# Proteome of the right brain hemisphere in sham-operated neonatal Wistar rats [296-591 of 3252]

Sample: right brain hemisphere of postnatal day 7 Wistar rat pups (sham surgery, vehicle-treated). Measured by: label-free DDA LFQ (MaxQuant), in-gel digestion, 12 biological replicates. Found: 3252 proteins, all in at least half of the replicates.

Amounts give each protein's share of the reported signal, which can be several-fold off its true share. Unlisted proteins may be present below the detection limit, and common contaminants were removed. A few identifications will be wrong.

Rank	Id	Description	Amount (ppm)
296	NP_001128012.1	coatomer subunit alpha	570
297	Pafah1b1	Platelet-activating factor acetylhydrolase IB subunit alpha	560
298	Atp5pb	ATP synthase peripheral stalk subunit b, mitochondrial	560
299	Syncrip	Heterogeneous nuclear ribonucleoprotein Q	560
300	Rab1A	Ras-related protein Rab-1A	560
301	NP_001094304.1	inorganic pyrophosphatase	560
302	Ak1	Adenylate kinase isoenzyme 1	550
303	XP_344572.7	G protein-regulated inducer of neurite outgrowth 1	550
304	Atp6v1c1	V-type proton ATPase subunit C 1	550
305	Trim2	Tripartite motif-containing protein 2	550
306	Dync1li1	Cytoplasmic dynein 1 light intermediate chain 1	550
307	Rab3a	Ras-related protein Rab-3A	540
308	XP_002729444.2	plexin-A1	540
309	Dpp3	Dipeptidyl peptidase 3	540
310	Tuba4a	Tubulin alpha-4A chain	540
311	Pgd	6-phosphogluconate dehydrogenase, decarboxylating	540
312	NP_620800.2	phosphate carrier protein, mitochondrial isoform 2 precursor	540
313	Eif3a	Eukaryotic translation initiation factor 3 subunit A	540
314	Rps4x	Small ribosomal subunit protein eS4	530
315	Atp2b4	Plasma membrane calcium-transporting ATPase 4	530
316	Srcin1	SRC kinase signaling inhibitor 1	530
317	Calm1/Calm3	Calmodulin-1	530
318	NP_068837.2	CAP-Gly domain-containing linker protein 2	530
319	Prkcb	Protein kinase C beta type	530
320	Gstm1	Glutathione S-transferase Mu 1	530
321	Ahcyl1	S-adenosylhomocysteine hydrolase-like protein 1	530
322	Rpl7a	Large ribosomal subunit protein eL8	530
323	Lmnb1	Lamin-B1	530
324	Rpl3	Large ribosomal subunit protein uL3	530
325	Hnrnpa3	Heterogeneous nuclear ribonucleoprotein A3	520
326	Hnrnpl	Heterogeneous nuclear ribonucleoprotein L	520
327	Klc1	Kinesin light chain 1	520
328	Arpc1a	Actin-related protein 2/3 complex subunit 1A	520
329	Hmgb1	High mobility group protein B1	520
330	Dctn2	Dynactin subunit 2	520
331	XP_006236906.3	poly(rC)-binding protein 1	520
332	Mapk1	Mitogen-activated protein kinase 1	510
333	XP_006237866.1	V-type proton ATPase subunit H isoform X2	510
334	Pak3	Serine/threonine-protein kinase PAK 3	510
335	NP_001257914.1	liprin-alpha-3	510
336	Ppp2r2a	Serine/threonine-protein phosphatase 2A 55 kDa regulatory subunit B alpha isoform	500
337	NP_001099536.1	6-phosphogluconolactonase	500
338	Ppp1ca	Serine/threonine-protein phosphatase PP1-alpha catalytic subunit	500
339	Slc25a5	ADP/ATP translocase 2	500
340	Cycs	Cytochrome c, somatic	500
341	XP_006245228.1	actin-related protein 2/3 complex subunit 2 isoform X1	500
342	Sh3gl2	Endophilin-A1	490
343	XP_017453673.1	eukaryotic translation initiation factor 4 gamma 1 isoform X2	490
344	NP_001258313.1	EPM2A-interacting protein 1	490
345	Gphn	Gephyrin	490
346	NP_001094189.1	AP-3 complex subunit delta-1	490
347	Gars1	Glycine--tRNA ligase	490
348	XP_008764582.1	dmX-like protein 2 isoform X4	490
349	XP_038956034.1	neuronal migration protein doublecortin isoform X1	480
350	Nptn	Neuroplastin	480
351	XP_038968607.1	neuronal cell adhesion molecule isoform X9	480
352	Tomm70	Mitochondrial import receptor subunit TOM70	480
353	Oat	Ornithine aminotransferase, mitochondrial	480
354	Vamp2	Vesicle-associated membrane protein 2	480
355	XP_006247050.1	26S proteasome non-ATPase regulatory subunit 11 isoform X1	480
356	NP_037199.2	dolichyl-diphosphooligosaccharide--protein glycosyltransferase subunit 1 precursor	480
357	NP_445828.1	kinesin-like protein KIF2A	470
358	Nedd4	E3 ubiquitin-protein ligase NEDD4	470
359	Dlat	Dihydrolipoyllysine-residue acetyltransferase component of pyruvate dehydrogenase complex, mitochondrial	470
360	Cdc42	Cell division control protein 42 homolog	470
361	Otub1	Ubiquitin thioesterase OTUB1	470
362	Ppp1r7	Protein phosphatase 1 regulatory subunit 7	470
363	NP_001094004.1	60S ribosomal protein L7	460
364	Pfkl	ATP-dependent 6-phosphofructokinase, liver type	460
365	XP_038939296.1	aspartyl aminopeptidase isoform X2	460
366	Psma1	Proteasome subunit alpha type-1	460
367	NP_981954.2	neural cell adhesion molecule 2 precursor	460
368	Pdhb	Pyruvate dehydrogenase E1 component subunit beta, mitochondrial	460
369	Rpl5	Large ribosomal subunit protein uL18	460
370	Uggt1	UDP-glucose:glycoprotein glucosyltransferase 1	460
371	NP_001008282.1	26S proteasome non-ATPase regulatory subunit 3	460
372	Nefl	Neurofilament light polypeptide	460
373	XP_038968414.1	cytoplasmic FMR1-interacting protein 1 isoform X2	460
374	XP_224534.8	importin-5 isoform X1	460
375	Septin3	Neuronal-specific septin-3	460
376	Anp32a	Acidic leucine-rich nuclear phosphoprotein 32 family member A	460
377	Abr	Active breakpoint cluster region-related protein	450
378	XP_017450571.1	plectin isoform X1	450
379	Pc	Pyruvate carboxylase, mitochondrial	450
380	Add2	Beta-adducin	450
381	Gfap	Glial fibrillary acidic protein	450
382	Tufm	Elongation factor Tu, mitochondrial	450
383	Pcyox1	Prenylcysteine oxidase 1	450
384	Atp5po	ATP synthase peripheral stalk subunit OSCP, mitochondrial	450
385	Ndrg3	Protein NDRG3	450
386	Cat	Catalase	450
387	Psmc3	26S proteasome regulatory subunit 6A	450
388	XP_038957933.1	heat shock 70 kDa protein 4L isoform X1	450
389	Vdac2	Non-selective voltage-gated ion channel VDAC2	450
390	Copb1	Coatomer subunit beta	450
391	H4c2	Histone H4	440
392	NP_001034114.2	talin-1	440
393	Srgap2	SLIT-ROBO Rho GTPase-activating protein 2	440
394	Cask	Peripheral plasma membrane protein CASK	440
395	Ppp3cb	Serine/threonine-protein phosphatase 2B catalytic subunit beta isoform	440
396	Ddx1	ATP-dependent RNA helicase DDX1	440
397	Oga	Protein O-GlcNAcase	440
398	XP_006256911.1	neuronal membrane glycoprotein M6-b isoform X1	430
399	Vcl	Vinculin	430
400	Bcat1	Branched-chain-amino-acid aminotransferase, cytosolic	430
401	Aldh2	Aldehyde dehydrogenase, mitochondrial	430
402	Cndp2	Cytosolic non-specific dipeptidase	430
403	Rab14	Ras-related protein Rab-14	430
404	Vapa	Vesicle-associated membrane protein-associated protein A	430
405	NP_001101002.2	AP-3 complex subunit beta-2	430
406	Thop1	Thimet oligopeptidase	430
407	Myo5a	Unconventional myosin-Va	430
408	Psmd13	26S proteasome non-ATPase regulatory subunit 13	420
409	XP_038938347.1	neogenin isoform X8	420
410	Ezr	Ezrin	420
411	Sv2a	Synaptic vesicle glycoprotein 2A	420
412	Bcan	Brevican core protein	420
413	Rtcb	RNA-splicing ligase RtcB homolog	420
414	Dync1i1	Cytoplasmic dynein 1 intermediate chain 1	420
415	Rhoa	Transforming protein RhoA	420
416	Rab7a	Ras-related protein Rab-7a	420
417	XP_006254906.1	asparagine--tRNA ligase, cytoplasmic isoform X1	410
418	XP_017451733.1	band 4.1-like protein 3 isoform X23	410
419	Hnrnpm	Heterogeneous nuclear ribonucleoprotein M	410
420	NP_741992.2	DNA damage-binding protein 1	410
421	Letm1	Mitochondrial proton/calcium exchanger protein	410
422	Psmc2	26S proteasome regulatory subunit 7	410
423	XP_006241513.1	methionine--tRNA ligase, cytoplasmic isoform X1	410
424	NP_036639.2	sodium/potassium-transporting ATPase subunit beta-2	410
425	Camk2d	Calcium/calmodulin-dependent protein kinase type II subunit delta	410
426	Rps2	Small ribosomal subunit protein uS5	410
427	NP_001258023.1	protein NDRG4 isoform 4	410
428	NP_001093979.1	26S protease regulatory subunit 10B	410
429	XP_038936035.1	early endosome antigen 1 isoform X4	400
430	Atl1	Atlastin-1	400
431	XP_038951218.1	ATP synthase subunit gamma, mitochondrial isoform X3	400
432	Rplp0	Large ribosomal subunit protein uL10	400
433	Prepl	Prolyl endopeptidase-like	400
434	Prkcg	Protein kinase C gamma type	400
435	Akr1b1	Aldo-keto reductase family 1 member B1	400
436	NP_001258019.1	myristoylated alanine-rich C-kinase substrate	400
437	Phgdh	D-3-phosphoglycerate dehydrogenase	400
438	Gsk3b	Glycogen synthase kinase-3 beta	390
439	Eif4a2	Eukaryotic initiation factor 4A-II	390
440	XP_017454022.2	probable E3 ubiquitin-protein ligase HECTD4 isoform X8	390
441	Dnaja1	DnaJ homolog subfamily A member 1	390
442	XP_038964037.1	cysteine--tRNA ligase, cytoplasmic isoform X2	390
443	Nap1l4	Nucleosome assembly protein 1-like 4	390
444	Msn	Moesin	390
445	XP_008761205.1	MICOS complex subunit Mic60 isoform X11	390
446	Rpn2	Dolichyl-diphosphooligosaccharide--protein glycosyltransferase subunit 2	390
447	XP_006246672.1	phosphoribosylformylglycinamidine synthase isoform X1	390
448	Map2k1	Dual specificity mitogen-activated protein kinase kinase 1	390
449	NP_001129214.2	immunity-related GTPase family Q protein	380
450	Cadm2	Cell adhesion molecule 2	380
451	XP_038962732.1	cytoskeleton-associated protein 5 isoform X2	380
452	Actr2	Actin-related protein 2	380
453	Ddah1	N(G),N(G)-dimethylarginine dimethylaminohydrolase 1	380
454	Fkbp1a	Peptidyl-prolyl cis-trans isomerase FKBP1A	380
455	Cnrip1	CB1 cannabinoid receptor-interacting protein 1	380
456	Rala	Ras-related protein Ral-A	380
457	Eif3b	Eukaryotic translation initiation factor 3 subunit B	370
458	Copb2	Coatomer subunit beta'	370
459	XP_006229739.1	phosphatidylinositol-binding clathrin assembly protein isoform X9	370
460	Lasp1	LIM and SH3 domain protein 1	370
461	XP_038965625.1	TAR DNA-binding protein 43 isoform X1	370
462	Cadm3	Cell adhesion molecule 3	370
463	Rab2a	Ras-related protein Rab-2A	370
464	Ehd3	EH domain-containing protein 3	370
465	Rab6a	Ras-related protein Rab-6A	370
466	NP_001101857.2	succinyl-CoA ligase	370
467	NP_059055.2	ras-related protein Rab-10	370
468	Gad2	Glutamate decarboxylase 2	370
469	NP_001101015.1	importin-7	370
470	XP_038967365.1	receptor-type tyrosine-protein phosphatase delta isoform X22	370
471	XP_038968724.1	protein transport protein Sec23A isoform X1	360
472	Ahsg	Alpha-2-HS-glycoprotein	360
473	Idh3B	Isocitrate dehydrogenase [NAD] subunit beta, mitochondrial	360
474	XP_221132.5	(E3-independent) E2 ubiquitin-conjugating enzyme isoform X1	360
475	XP_017452113.1	vigilin isoform X1	360
476	Prdx5	Peroxiredoxin-5, mitochondrial	360
477	Tnr	Tenascin-R	360
478	Set	Protein SET	360
479	Trio	Triple functional domain protein	360
480	Rps8	Small ribosomal subunit protein eS8	360
481	NP_599161.2	cathepsin D precursor	360
482	Cspg4	Chondroitin sulfate proteoglycan 4	360
483	Pacsin1	Protein kinase C and casein kinase substrate in neurons protein 1	360
484	Wasf1	Actin-binding protein WASF1	360
485	Tmod2	Tropomodulin-2	360
486	XP_038961052.1	ganglioside-induced differentiation-associated protein 1-like 1 isoform X2	350
487	Prkar2a	cAMP-dependent protein kinase type II-alpha regulatory subunit	350
488	Slc8a1	Sodium/calcium exchanger 1	350
489	Ybx1	Y-box-binding protein 1	350
490	XP_006228750.1	alpha-actinin-4 isoform X2	350
491	Hadhb	Trifunctional enzyme subunit beta, mitochondrial	350
492	NP_001008218.1	proteasome subunit alpha type-7	350
493	Aldh1l1	Cytosolic 10-formyltetrahydrofolate dehydrogenase	350
494	Snap25	Synaptosomal-associated protein 25	350
495	Bdh1	D-beta-hydroxybutyrate dehydrogenase, mitochondrial	350
496	NP_114468.2	dnaJ homolog subfamily A member 2	350
497	XP_038947246.1	neuron navigator 1 isoform X1	350
498	Psmc1	26S proteasome regulatory subunit 4	350
499	Dnm3	Dynamin-3	350
500	Ahcy	Adenosylhomocysteinase	340
501	Slc12a5	Solute carrier family 12 member 5	340
502	XP_008763723.1	CYFIP-related Rac1 interactor B isoform X2	340
503	Csnk2a1	Casein kinase II subunit alpha	340
504	XP_001062510.4	serine/threonine-protein phosphatase 2A 56 kDa regulatory subunit delta isoform isoform X2	340
505	Trim3	Tripartite motif-containing protein 3	340
506	Pde2a	cGMP-dependent 3',5'-cyclic phosphodiesterase	340
507	Psmc5	26S proteasome regulatory subunit 8	340
508	Gria2	Glutamate receptor 2	340
509	NP_001178042.2	copine-6	340
510	XP_038946844.1	glucose 1,6-bisphosphate synthase isoform X1	340
511	Purb	Transcriptional regulator protein Pur-beta	340
512	XP_006233219.1	WD repeat-containing protein 47 isoform X6	340
513	NP_001094180.1	alpha-1,3/1,6-mannosyltransferase ALG2	340
514	XP_038953004.1	E3 ubiquitin-protein ligase RNF14 isoform X1	340
515	Cdc42bpb	Serine/threonine-protein kinase MRCK beta	340
516	Nrxn2	Neurexin-2	340
517	Uso1	General vesicular transport factor p115	340
518	Gmps	GMP synthase [glutamine-hydrolyzing]	340
519	Lonp1	Lon protease homolog, mitochondrial	340
520	Adgrl1	Adhesion G protein-coupled receptor L1	330
521	Ppm1e	Protein phosphatase 1E	330
522	Cops2	COP9 signalosome complex subunit 2	330
523	Cpe	Carboxypeptidase E	330
524	Fh	Fumarate hydratase, mitochondrial	330
525	Pa2g4	Proliferation-associated protein 2G4	330
526	App	Amyloid-beta precursor protein	330
527	NP_001009637.1	leucine--tRNA ligase, cytoplasmic	330
528	Ptbp2	Polypyrimidine tract-binding protein 2	330
529	Trim28	Transcription intermediary factor 1-beta	330
530	Psma2	Proteasome subunit alpha type-2	330
531	Nfasc	Neurofascin	330
532	Khsrp	Far upstream element-binding protein 2	330
533	H1-4	Histone H1.4	330
534	XP_038946789.1	RAB11-binding protein RELCH isoform X8	330
535	Bzw1	eIF5-mimic protein 2	330
536	Serbp1	SERPINE1 mRNA-binding protein 1	330
537	Farp1	FERM, ARHGEF and pleckstrin domain-containing protein 1	330
538	XP_006229632.1	filamin-A isoform X2	320
539	NP_001014209.1	lanC-like protein 2	320
540	Dpp6	A-type potassium channel modulatory protein DPP6	320
541	Ube2n	Ubiquitin-conjugating enzyme E2 N	320
542	NP_112620.2	heterogeneous nuclear ribonucleoprotein A/B	320
543	Xpo1	Exportin-1	320
544	NP_942071.2	hemoglobin, beta adult major chain	320
545	Txnl1	Thioredoxin-like protein 1	320
546	XP_006249160.1	huntingtin-interacting protein 1 isoform X2	320
547	XP_003751931.2	synaptic vesicle membrane protein VAT-1 homolog-like isoform X1	320
548	Arhgap35	Rho GTPase-activating protein 35	320
549	Rab11b	Ras-related protein Rab-11B	320
550	XP_038936818.1	RNA-binding protein FUS isoform X2	320
551	Psma4	Proteasome subunit alpha type-4	320
552	Sec31a	Protein transport protein Sec31A	320
553	C3	Complement C3	320
554	Nrdc	Nardilysin	320
555	NP_001258431.1	catenin delta-2	320
556	Eif3c	Eukaryotic translation initiation factor 3 subunit C	320
557	Rars1	Arginine--tRNA ligase, cytoplasmic	310
558	Rpl10a	Large ribosomal subunit protein uL1	310
559	Git1	ARF GTPase-activating protein GIT1	310
560	Capn2	Calpain-2 catalytic subunit	310
561	Serpina1	Alpha-1-antiproteinase	310
562	Psma6	Proteasome subunit alpha type-6	310
563	Hint1	Adenosine 5'-monophosphoramidase HINT1	310
564	Alox15	Polyunsaturated fatty acid lipoxygenase ALOX15	310
565	Sod1	Superoxide dismutase [Cu-Zn]	310
566	Pdxk	Pyridoxal kinase	310
567	Atat1	Alpha-tubulin N-acetyltransferase 1	310
568	Cops4	COP9 signalosome complex subunit 4	310
569	Nsfl1c	NSFL1 cofactor p47	310
570	XP_017456753.1	transportin-2 isoform X2	300
571	NP_001006973.1	NADH dehydrogenase [ubiquinone] flavoprotein 1, mitochondrial	300
572	XP_006238508.1	putative tyrosine-protein phosphatase auxilin isoform X1	300
573	XP_038968332.1	tryptophan--tRNA ligase, cytoplasmic isoform X1	300
574	Rpl8	Large ribosomal subunit protein uL2	300
575	Atxn10	Ataxin-10	300
576	NP_001020585.1	histidine--tRNA ligase, cytoplasmic	300
577	Esd	S-formylglutathione hydrolase	300
578	Gstp1	Glutathione S-transferase P	300
579	Tars1	Threonine--tRNA ligase 1, cytoplasmic	300
580	XP_038934428.1	myosin-9 isoform X1	290
581	Xpnpep1	Xaa-Pro aminopeptidase 1	290
582	XP_017455111.1	importin-4 isoform X1	290
583	Copg1	Coatomer subunit gamma-1	290
584	Caprin1	Caprin-1	290
585	Phb2	Prohibitin-2	290
586	Erc1	ELKS/Rab6-interacting/CAST family member 1	290
587	Rpl6	Large ribosomal subunit protein eL6	290
588	Dars1	Aspartate--tRNA ligase, cytoplasmic	290
589	Rtn3	Reticulon-3	290
590	Elp1	Elongator complex protein 1	290
591	Hp1bp3	Heterochromatin protein 1-binding protein 3	290